**BP3827, Exported protein, Bordetella pertussis**

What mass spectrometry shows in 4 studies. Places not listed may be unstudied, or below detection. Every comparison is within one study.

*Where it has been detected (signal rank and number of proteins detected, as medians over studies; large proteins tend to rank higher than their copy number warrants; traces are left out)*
cultured cells	no. 360 of 1500 (4 studies, 48 to 600)

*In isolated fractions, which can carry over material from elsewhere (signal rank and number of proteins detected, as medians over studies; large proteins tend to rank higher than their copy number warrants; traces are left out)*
cultured cells, culture medium	no. 61 of 710 (1 study)

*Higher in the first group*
Bordetella pertussis Tohama I cultured in Steiner-Scholte medium | hfq deletion vs wild type, both in iron-replete medium | 1.8-fold (n=4)
Bordetella pertussis Tohama I cultured in Steiner-Scholte medium | hfq deletion vs wild type, both in iron-depleted medium | 2.5-fold (n=4)
Bordetella pertussis Tohama I cultured in Steiner-Scholte medium | iron-depleted vs iron-replete medium, hfq mutant | 1.6-fold (n=4)
TCA-precipitated culture supernatant of Bordetella pertussis Tohama I grown in Stainer-Scholte medium | JN1 rplN 5'-UTR mutant vs wild type | 1.6-fold (n=3)